Rhodotorula toruloides RHTO_02886, Cytochrome c oxidase assembly protein COX19 [M7XY00]

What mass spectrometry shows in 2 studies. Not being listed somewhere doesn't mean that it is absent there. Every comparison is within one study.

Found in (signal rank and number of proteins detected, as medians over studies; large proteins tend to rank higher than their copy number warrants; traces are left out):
* cultured cells — #850 of 2600 (2 studies, 790 to 920)

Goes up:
* adapted strain with 20 mmol/L H2O2 (171 h) vs parental strain without H2O2 (168 h), both in late stationary phase [Rhodotorula toruloides cells grown on xylose in batch bioreactors]: 1.6x (n=3)

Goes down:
* 120 h stationary phase vs 48 h exponential phase [Rhodotorula toruloides cells grown on xylose in batch bioreactors]: 1.6x (n=3)
* 168 h late stationary phase vs 48 h exponential phase [Rhodotorula toruloides cells grown on xylose in batch bioreactors]: 2.1x (n=3)
* xylose vs glucose as carbon source, exponential phase [Rhodotorula toruloides CCT 7815 cells grown in batch bioreactors in chemically defined mineral medium]: 5.5x (n=2)